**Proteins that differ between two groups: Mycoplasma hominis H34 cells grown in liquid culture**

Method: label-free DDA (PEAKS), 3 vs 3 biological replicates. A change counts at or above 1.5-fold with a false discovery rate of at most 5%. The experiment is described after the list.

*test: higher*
WP_012855692.1 (pyruvate kinase): 4×, 3/3 agree; WP_012855601.1 (hypothetical protein): 3.9×, 3/3 agree; WP_012855537.1 (hypothetical protein): 3.7×, 3/3 agree; WP_012855507.1 (transcriptional regulator MraZ): 3.3×, 3/3 agree; WP_012855710.1 (ABC transporter ATP-binding protein): 3.2×, 3/3 agree; WP_012855796.1 (30S ribosome-binding factor RbfA): 2.9×, 3/3 agree; WP_012855529.1 (N(G) N(G)-dimethylarginine dimethylaminohydrolase): 2.6×, 3/3 agree; WP_012855297.1 (chaperone protein ClpB): 2.5×, 3/3 agree; WP_012855760.1 (serine/threonine protein kinase): 2.4×, 3/3 agree; WP_012855709.1 (hypothetical protein): 2.3×, 3/3 agree; WP_012855457.1 (NAD(+) synthase): 2.3×, 3/3 agree; WP_012855370.1 (NUDIX domain-containing protein): 2.2×, 3/3 agree; WP_012855608.1 (thymidine phosphorylase): 2.2×, 3/3 agree; WP_012855730.1 (tRNA uridine-5-carboxymethylaminomethyl(34) synthesis GTPase MnmE): 2.1×, 3/3 agree; WP_012855587.1 (Lmp related protein): 2.1×, 3/3 agree; WP_012855640.1 (DUF885 domain-containing protein): 2.1×, 3/3 agree; WP_012855783.1 (type I glyceraldehyde-3-phosphate dehydrogenase): 2×, 3/3 agree; WP_012855390.1 (single-stranded DNA-binding protein): 2×, 3/3 agree; WP_012855504.1 (cell division protein FtsZ): 1.9×, 3/3 agree; WP_012855506.1 (16S rRNA (cytosine(1402)-N(4))-methyltransferase RsmH): 1.9×, 3/3 agree; WP_012855759.1 (serine/threonine-protein phosphatase): 1.9×, 3/3 agree; WP_012855491.1 (deoxyribonuclease IV): 1.9×, 3/3 agree.
WP_012855632.1 (lactate dehydrogenase): 1.8×, 3/3 agree; WP_012855726.1 (ATP-dependent DNA helicase): 1.8×, 3/3 agree; WP_012855422.1 (30S ribosomal protein S12): 1.8×, 3/3 agree; WP_012855776.1 (amino acid permease): 1.8×, 3/3 agree; WP_012855700.1 (DNA gyrase subunit A): 1.7×, 3/3 agree; WP_012855349.1 (hypothetical protein): 1.7×, 3/3 agree; WP_012855761.1 (ribosome small subunit-dependent GTPase A): 1.7×, 3/3 agree; WP_012855606.1 (uracil phosphoribosyltransferase): 1.6×, 3/3 agree; WP_012855731.1 (23S rRNA (uracil(1939)-C(5))-methyltransferase RlmD): 1.6×, 3/3 agree; WP_012855448.1 (DUF2779 domain-containing protein): 1.6×, 3/3 agree; WP_012855801.1 (hypothetical protein): 1.6×, 3/3 agree; WP_012855380.1 (hypothetical protein): 1.6×, 3/3 agree; WP_012855784.1 (hypothetical protein): 1.6×, 3/3 agree; WP_012855337.1 (arginine--tRNA ligase): 1.5×, 3/3 agree; WP_012855781.1 (type IIA DNA topoisomerase subunit B): 1.5×, 3/3 agree; WP_012855511.1 (hypothetical protein): 1.5×, 3/3 agree; WP_012855637.1 (ABC transporter permease): 1.5×, 3/3 agree; WP_012855624.1 (hypothetical protein): 1.5×, 3/3 agree.

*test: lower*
WP_012855350.1 (hypothetical protein): 10×, 3/3 agree; WP_012855696.1 (tRNA lysidine(34) synthetase TilS): 4.4×, 3/3 agree; WP_012855645.1 (hypothetical protein): 3.9×, 3/3 agree; WP_012855495.1 (signal recognition particle protein): 3×, 3/3 agree; WP_012855794.1 (DUF448 domain-containing protein): 2.8×, 3/3 agree; WP_012855523.1 (hypothetical protein): 2.7×, 3/3 agree; WP_012855355.1 (hypothetical protein): 2.6×, 3/3 agree; WP_012855409.1 (Holliday junction resolvase RuvX): 2.1×, 3/3 agree; WP_012855576.1 (hypothetical protein): 2×, 3/3 agree; WP_012855580.1 (signal peptidase II): 2×, 3/3 agree; WP_012855283.1 (ribonuclease P protein component): 2×, 3/3 agree; WP_012855419.1 (hypothetical protein): 1.9×, 3/3 agree; WP_012855289.1 (ribosomal RNA small subunit methyltransferase A): 1.9×, 3/3 agree; WP_012855512.1 (tRNA pseudouridine(55) synthase TruB): 1.8×, 3/3 agree; WP_012855307.1 (hypothetical protein): 1.8×, 3/3 agree; WP_012855502.1 (16S rRNA (uracil(1498)-N(3))-methyltransferase): 1.8×, 3/3 agree; WP_012855595.1 (putative immunoglobulin-blocking virulence protein): 1.7×, 3/3 agree; WP_012855552.1 (translation initiation factor IF-1): 1.7×, 3/3 agree; WP_012855634.1 (hypothetical protein): 1.6×, 3/3 agree; WP_012855290.1 (TatD family deoxyribonuclease): 1.6×, 3/3 agree; WP_012855662.1 (RpiB/LacA/LacB family sugar-phosphate isomerase): 1.6×, 3/3 agree; WP_012855532.1 (XRE family transcriptional regulator): 1.6×, 3/3 agree; WP_080569060.1 (hypothetical protein): 1.6×, 3/3 agree; WP_012855689.1 (thioredoxin): 1.6×, 3/3 agree.
WP_012855591.1 (hypothetical protein): 1.6×, 3/3 agree; WP_012855725.1 (RDD family protein): 1.6×, 3/3 agree; WP_012855323.1 (hypothetical protein): 1.6×, 3/3 agree; WP_012855740.1 (hypothetical protein): 1.6×, 3/3 agree; WP_012855694.1 (exodeoxyribonuclease V subunit alpha): 1.6×, 3/3 agree; WP_012855488.1 (50S ribosomal protein L33): 1.6×, 3/3 agree; WP_012855646.1 (hypothetical protein): 1.5×, 3/3 agree; WP_012855683.1 (heat-inducible transcriptional repressor HrcA): 1.5×, 3/3 agree.

The two groups: thymidine vs arginine as carbon source. Mycoplasma hominis normally relies on the arginine dihydrolase pathway for energy, but it carries the enzymes to break down thymidine. Thymidine phosphorylase releases deoxyribose-1-phosphate, which phosphopentomutase and deoxyribose-phosphate aldolase convert to glyceraldehyde-3-phosphate and acetaldehyde. Cultures of strain H34 were grown to log phase with either thymidine or arginine added as the carbon source and compared by label-free shotgun proteomics.

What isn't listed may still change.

Proteins higher with thymidine include thymidine phosphorylase, the lower-glycolysis enzymes pyruvate kinase and glyceraldehyde-3-phosphate dehydrogenase, and lactate dehydrogenase. This fits glyceraldehyde-3-phosphate from deoxyribose breakdown being fed into glycolysis. Thymidine cultures grew more slowly and were harvested at 96 h rather than 48 h, so some differences may reflect growth rate instead of the carbon source itself.